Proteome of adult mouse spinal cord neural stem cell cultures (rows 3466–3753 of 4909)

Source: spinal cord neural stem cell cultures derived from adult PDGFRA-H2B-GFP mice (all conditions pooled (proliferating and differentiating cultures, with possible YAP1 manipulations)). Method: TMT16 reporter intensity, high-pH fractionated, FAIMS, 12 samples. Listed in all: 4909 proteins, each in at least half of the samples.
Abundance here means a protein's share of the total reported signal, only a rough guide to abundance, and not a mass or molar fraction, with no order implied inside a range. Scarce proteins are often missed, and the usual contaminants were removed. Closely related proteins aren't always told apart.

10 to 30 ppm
* Aars2, Alanine--tRNA ligase, mitochondrial
* Abca1, Phospholipid-transporting ATPase ABCA1
* Abcb8, Mitochondrial potassium channel ATP-binding subunit
* Abitram, Protein Abitram
* Acot8, Acyl-coenzyme A thioesterase 8
* Adcyap1r1, Pituitary adenylate cyclase-activating polypeptide type I receptor
* Adgrl3, Adhesion G protein-coupled receptor L3
* Adi1, Acireductone dioxygenase
* Agap1, Arf-GAP with GTPase, ANK repeat and PH domain-containing protein 1
* Ahdc1, Transcription factor Gibbin
* Als2, Alsin
* Arnt2, Aryl hydrocarbon receptor nuclear translocator 2
* Arsa, Arylsulfatase A
* Asic1, Acid-sensing ion channel 1
* Ate1, Arginyl-tRNA--protein transferase 1
* Atg2b, Autophagy-related protein 2 homolog B
* Atp5pf, ATP synthase peripheral stalk subunit F6, mitochondrial
* Babam2, BRISC and BRCA1-A complex member 2
* Bltp3b, Bridge-like lipid transfer protein family member 3B
* Bysl, Bystin
* Capn15, Calpain-15
* Capn7, Calpain-7
* Casc3, Protein CASC3
* Casp6, Caspase-6
* Cc2d1a, Coiled-coil and C2 domain-containing protein 1A
* Ccdc12, Coiled-coil domain-containing protein 12
* Cdh13, Cadherin-13
* Cdk13, Cyclin-dependent kinase 13
* Cep131, Centrosomal protein of 131 kDa
* Chd1, Chromodomain-helicase-DNA-binding protein 1
* Chd8, Chromodomain-helicase-DNA-binding protein 8
* Chmp7, Charged multivesicular body protein 7
* Ciao1, Probable cytosolic iron-sulfur protein assembly protein CIAO1
* Cmpk2, UMP-CMP kinase 2, mitochondrial
* Cnot10, CCR4-NOT transcription complex subunit 10
* Cnot4, CCR4-NOT transcription complex subunit 4
* Cntfr, Ciliary neurotrophic factor receptor subunit alpha
* Cog3, Conserved oligomeric Golgi complex subunit 3
* Cog4, Conserved oligomeric Golgi complex subunit 4
* Col6a6, Collagen alpha-6(VI) chain
* Commd4, COMM domain-containing protein 4
* Commd5, COMM domain-containing protein 5
* Copz1, Coatomer subunit zeta-1
* Coq3, Ubiquinone biosynthesis O-methyltransferase, mitochondrial
* Coq6, Ubiquinone biosynthesis monooxygenase COQ6, mitochondrial
* Cpeb2, Cytoplasmic polyadenylation element-binding protein 2
* Cr1l, Complement component receptor 1-like protein
* Crlf1, Cytokine receptor-like factor 1
* Cspg5, Chondroitin sulfate proteoglycan 5
* Ctdspl2, CTD small phosphatase-like protein 2
* Ctnnbl1, Beta-catenin-like protein 1
* Cul7, Cullin-7
* Cxadr, Coxsackievirus and adenovirus receptor homolog
* Cybc1, Cytochrome b-245 chaperone 1
* Dbr1, Lariat debranching enzyme
* Dcaf1, DDB1- and CUL4-associated factor 1
* Dcaf5, DDB1- and CUL4-associated factor 5
* Ddx47, Probable ATP-dependent RNA helicase DDX47
* Ddx49, Probable ATP-dependent RNA helicase DDX49
* Decr2, Peroxisomal 2,4-dienoyl-CoA reductase [(3E)-enoyl-CoA-producing]
* Dennd10, DENN domain-containing protein 10
* Dguok, Deoxyguanosine kinase, mitochondrial
* Dhx35, Probable ATP-dependent RNA helicase DHX35
* Diaph1, Protein diaphanous homolog 1
* Dnajc17, DnaJ homolog subfamily C member 17
* Dock10, Dedicator of cytokinesis protein 10
* Dock5, Dedicator of cytokinesis protein 5
* Eed, Polycomb protein EED
* Efl1, Elongation factor-like GTPase 1
* Eif4enif1, Eukaryotic translation initiation factor 4E transporter
* Elf2, ETS-related transcription factor Elf-2
* Emb, Embigin
* Emsy, BRCA2-interacting transcriptional repressor EMSY
* Entpd5, Ectonucleoside triphosphate diphosphohydrolase 5
* Evi5, Ecotropic viral integration site 5 protein
* Evl, Ena/VASP-like protein
* Exosc5, Exosome complex component RRP46
* Extl2, Exostosin-like 2
* Fam107b, Protein FAM107B
* Fam193a, Protein FAM193A
* Fam91a1, Protein FAM91A1
* Fat1, FAT atypical cadherin 1
* Fcsk, L-fucose kinase
* Fhl3, Four and a half LIM domains protein 3
* Flywch1, FLYWCH-type zinc finger-containing protein 1
* Fmo1, Flavin-containing monooxygenase 1
* Frmd8, FERM domain-containing protein 8
* Gdap1l1, Ganglioside-induced differentiation-associated protein 1-like 1
* Gemin4, Gem (Nuclear organelle) associated protein 4
* Gfm2, Ribosome-releasing factor 2, mitochondrial
* Glrx5, Glutaredoxin-related protein 5, mitochondrial
* Gmeb2, Glucocorticoid modulatory element-binding protein 2
* Golm1, Golgi membrane protein 1
* Gria3, Glutamate receptor 3
* Grm5, Metabotropic glutamate receptor 5
* Grwd1, Glutamate-rich WD repeat-containing protein 1
* Hdac4, Histone deacetylase 4
* Heatr5b, HEAT repeat-containing protein 5B
* Herc2, E3 ubiquitin-protein ligase HERC2
* Herc4, Probable E3 ubiquitin-protein ligase HERC4
* Hsd17b11, Estradiol 17-beta-dehydrogenase 11
* Igf2bp2, Insulin-like growth factor 2 mRNA-binding protein 2
* Igf2r, Cation-independent mannose-6-phosphate receptor
* Inpp5k, Inositol polyphosphate 5-phosphatase K
* Ints11, Integrator complex subunit 11
* Ints2, Integrator complex subunit 2
* Ints8, Integrator complex subunit 8
* Irf2bp1, Interferon regulatory factor 2-binding protein 1
* Irf2bpl, Probable E3 ubiquitin-protein ligase IRF2BPL
* Isca1, Iron-sulfur cluster assembly 1 homolog, mitochondrial
* Isca2, Iron-sulfur cluster assembly 2 homolog, mitochondrial
* Itch, E3 ubiquitin-protein ligase Itchy
* Itga2, Integrin alpha-2
* Itpkb, Kinase
* Itpr1, Inositol 1,4,5-trisphosphate-gated calcium channel ITPR1
* Jagn1, Protein jagunal homolog 1
* Katnal1, Katanin p60 ATPase-containing subunit A-like 1
* Kcmf1, E3 ubiquitin-protein ligase KCMF1
* Kcnd2, A-type voltage-gated potassium channel KCND2
* Kdm4b, Lysine-specific demethylase 4B
* Khdrbs2, KH domain-containing, RNA-binding, signal transduction-associated protein 2
* Kiaa0513, Uncharacterized protein KIAA0513
* Kif1b, Kinesin-like protein KIF1B
* Kif4, Chromosome-associated kinesin KIF4
* Klhdc4, Kelch domain-containing protein 4
* Klhl25, Kelch-like protein 25
* Leng1, Leukocyte receptor cluster member 1 homolog
* Lipa, Lysosomal acid lipase/cholesteryl ester hydrolase
* Lpin1, Phosphatidate phosphatase LPIN1
* Lrig1, Leucine-rich repeats and immunoglobulin-like domains protein 1
* Mak16, Protein MAK16 homolog
* Map3k4, Mitogen-activated protein kinase kinase kinase 4
* Mapda, N6-Methyl-AMP deaminase
* Marchf5, E3 ubiquitin-protein ligase MARCHF5
* Mcl1, Induced myeloid leukemia cell differentiation protein Mcl-1 homolog
* Mcm3ap, Germinal-center associated nuclear protein
* Med17, Mediator of RNA polymerase II transcription subunit 17
* Med24, Mediator of RNA polymerase II transcription subunit 24
* Med6, Mediator of RNA polymerase II transcription subunit 6
* Men1, Menin
* Mettl13, eEF1A lysine and N-terminal methyltransferase
* Micu1, Calcium uptake protein 1, mitochondrial
* Mid1, E3 ubiquitin-protein ligase Midline-1
* Mif4gd, MIF4G domain-containing protein
* Mios, GATOR2 complex protein MIOS
* Mlst8, Target of rapamycin complex subunit LST8
* Mre11, Double-strand break repair protein MRE11
* Mrpl17, Large ribosomal subunit protein bL17m
* Mrpl43, Large ribosomal subunit protein mL43
* Mrps33, Small ribosomal subunit protein mS33
* Mtmr3, Phosphatidylinositol-3,5-bisphosphate 3-phosphatase MTMR3
* Mtr, Methionine synthase
* Mycbp2, E3 ubiquitin-protein ligase MYCBP2
* Myo1c, Unconventional myosin-Ic
* Myo9b, Unconventional myosin-IXb
* Myt1, Myelin transcription factor 1
* Nab1/Nab2, NGFI-A-binding protein 1
* Nacc1, Nucleus accumbens-associated protein 1
* Nav1, Neuron navigator 1
* Nck2, Cytoplasmic protein NCK2
* Nfxl1, Nuclear transcription factor, X-box binding-like 1
* Noa1, Nitric oxide-associated protein 1
* Nt5c3a, Cytosolic 5'-nucleotidase 3A
* Nup35, Nucleoporin NUP35
* Nup43, Nucleoporin Nup43
* Nxt2/Nxt1, NTF2-related export protein 2
* Osbpl6, Oxysterol-binding protein-related protein 6
* Otulin, Ubiquitin thioesterase otulin
* Pard3, Partitioning defective 3 homolog
* Patl1, Protein PAT1 homolog 1
* Pdcl3, Phosducin-like protein 3
* Pdk1, [Pyruvate dehydrogenase (acetyl-transferring)] kinase isozyme 1, mitochondrial
* Pdzd8, PDZ domain-containing protein 8
* Pfkp, ATP-dependent 6-phosphofructokinase, platelet type
* Pggt1b, Geranylgeranyl transferase type-1 subunit beta
* Pgs1, CDP-diacylglycerol--glycerol-3-phosphate 3-phosphatidyltransferase, mitochondrial
* Pigu, GPI-anchor transamidase component PIGU
* Pik3ca, Phosphatidylinositol 4,5-bisphosphate 3-kinase catalytic subunit alpha isoform
* Pik3r1, Phosphatidylinositol 3-kinase regulatory subunit alpha
* Pip5k1c/Pip5k1b/Pip5k1a, Phosphatidylinositol 4-phosphate 5-kinase type-1 gamma
* Pkn1, Serine/threonine-protein kinase N1
* Pla2g7, Platelet-activating factor acetylhydrolase
* Plat, Tissue-type plasminogen activator
* Plod1, Procollagen-lysine,2-oxoglutarate 5-dioxygenase 1
* Plxna3, Plexin-A3
* Pmm2, Phosphomannomutase 2
* Pnpla6, Patatin-like phospholipase domain-containing protein 6
* Pnpla8, Calcium-independent phospholipase A2-gamma
* Polr2e, DNA-directed RNA polymerases I, II, and III subunit RPABC1
* Ppfia1, Ppfia1 protein
* Ppp4c, Serine/threonine-protein phosphatase 4 catalytic subunit
* Prkag1, 5'-AMP-activated protein kinase subunit gamma-1
* Pus3, tRNA pseudouridine(38/39) synthase
* Q3TQI7, Splicing factor C9orf78 homolog
* Q6PIU9, Uncharacterized protein FLJ45252 homolog
* Q922M7, Ashwin
* Qser1, Glutamine and serine-rich protein 1
* Rab23, Ras-related protein Rab-23
* Rab39b, Ras-related protein Rab-39B
* Rabep2, Rab GTPase-binding effector protein 2
* Rabggtb, Geranylgeranyl transferase type-2 subunit beta
* Ralbp1, RalA-binding protein 1
* Ralgapa1, Ral GTPase-activating protein subunit alpha-1
* Ralgps1, Ras-specific guanine nucleotide-releasing factor RalGPS1
* Rap1a, Ras-related protein Rap-1A
* Rbl2, Retinoblastoma-like protein 2
* Rbm15b, Putative RNA-binding protein 15B
* Rcor1, REST corepressor 1
* Rhot2, Mitochondrial Rho GTPase 2
* Rilpl1, RILP-like protein 1
* Riok1, Serine/threonine-protein kinase RIO1
* Riox1, Ribosomal oxygenase 1
* Ripk1, Receptor-interacting serine/threonine-protein kinase 1
* Rmnd1, Required for meiotic nuclear division protein 1 homolog
* Rpap3, RNA polymerase II-associated protein 3
* Rps19bp1, Active regulator of SIRT1
* Rps26, Small ribosomal subunit protein eS26
* Rps27, Small ribosomal subunit protein eS27
* Rps6kc1, Ribosomal protein S6 kinase delta-1
* Rusf1, RUS family member 1
* Sardh, Sarcosine dehydrogenase, mitochondrial
* Sbf2, Myotubularin-related protein 13
* Sco2, Protein SCO2 homolog, mitochondrial
* Sez6l, Seizure 6-like protein
* Sfswap, Splicing factor, suppressor of white-apricot homolog
* Shroom2, Protein Shroom2
* Sik3, Serine/threonine-protein kinase SIK3
* Sirt1, NAD-dependent protein deacetylase sirtuin-1
* Slc20a2, Sodium-dependent phosphate transporter 2
* Slc25a46, Mitochondrial outer membrane protein SLC25A46
* Slc30a1, Proton-coupled zinc antiporter SLC30A1
* Smad2, Mothers against decapentaplegic homolog 2
* Smg6, Telomerase-binding protein EST1A
* Smndc1, Survival of motor neuron-related-splicing factor 30
* Smyd5, Protein-lysine N-trimethyltransferase SMYD5
* Snap47, Synaptosomal-associated protein 47
* Sorbs2, Sorbin and SH3 domain-containing protein 2
* Sox5, Transcription factor SOX-5
* Sra1, Steroid receptor RNA activator 1
* Srcap, Snf2-related CREBBP activator protein
* Srd5a3, Polyprenal reductase
* Srpk1, SRSF protein kinase 1
* Srr, Serine racemase
* Ssna1, Microtubule nucleation factor SSNA1
* Ssr3, Translocon-associated protein subunit gamma
* Stn1, CST complex subunit STN1
* Suds3, Sin3 histone deacetylase corepressor complex component SDS3
* Sun1, SUN domain-containing protein 1
* Taf15, TAF15 RNA polymerase II, TATA box binding protein (TBP)-associated factor
* Tango6, Transport and Golgi organization protein 6 homolog
* Tbc1d24, TBC1 domain family member 24
* Tcp11l1, T-complex protein 11-like protein 1
* Thoc7, THO complex subunit 7 homolog
* Tigar, Fructose-2,6-bisphosphatase TIGAR
* Timm10, Mitochondrial import inner membrane translocase subunit Tim10
* Tmco1, Calcium load-activated calcium channel
* Tmed1, Transmembrane emp24 domain-containing protein 1
* Tmem205, Transmembrane protein 205
* Tmem63b, Mechanosensitive cation channel TMEM63B
* Tom1, Target of Myb1 membrane trafficking protein
* Trappc11, Trafficking protein particle complex subunit 11
* Tspan7, Tetraspanin-7
* Ttc5, Tetratricopeptide repeat protein 5
* Txn2, Thioredoxin, mitochondrial
* Uba5, Ubiquitin-like modifier-activating enzyme 5
* Ube2e3/Ube2e2, Ubiquitin-conjugating enzyme E2 E3
* Ube2j1, Ubiquitin-conjugating enzyme E2 J1
* Ube2q1, Ubiquitin-conjugating enzyme E2 Q1
* Uck1, Uridine-cytidine kinase 1
* Unc119b, Protein unc-119 homolog B
* Use1, Vesicle transport protein USE1
* Vkorc1l1, Vitamin K epoxide reductase complex subunit 1-like protein 1
* Vps53, Vacuolar protein sorting-associated protein 53 homolog
* Wdr44, WD repeat-containing protein 44
* Wipf2, WAS/WASL-interacting protein family member 2
* Xpo4, Exportin-4
* Xxylt1, Xyloside xylosyltransferase 1
* Ybx3, Y-box-binding protein 3
* Zdhhc13, Palmitoyltransferase ZDHHC13
* Zfp292, Zinc finger protein 292
* Znf143, Zinc finger protein 143
* Znf148, Zinc finger protein 148
* Znf521, Zinc finger protein 521
* Znf593, Zinc finger protein 593
* Znf598, E3 ubiquitin-protein ligase ZNF598
* Znf768, Zinc finger protein 768
* Zwint, Outer kinetochore KNL1 complex subunit ZWINT
* Zzef1, Zinc finger ZZ-type and EF-hand domain-containing protein 1